## Bos taurus CHRDL1 – Uncharacterized protein

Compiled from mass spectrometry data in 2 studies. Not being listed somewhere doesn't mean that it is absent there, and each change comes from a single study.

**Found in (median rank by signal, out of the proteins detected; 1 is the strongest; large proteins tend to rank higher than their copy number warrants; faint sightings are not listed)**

- vitreous humor — no. 320 of 1200 (1 study)

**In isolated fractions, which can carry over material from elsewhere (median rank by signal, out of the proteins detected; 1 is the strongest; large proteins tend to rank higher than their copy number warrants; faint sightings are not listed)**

- vitreous humor, extracellular vesicles — no. 220 of 970 (1 study)

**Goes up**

- primary bovine myoblast lines derived from skeletal muscle and expanded in culture; conventional differentiation medium vs undifferentiated myoblasts in myoblast medium: 1.9× (n=2)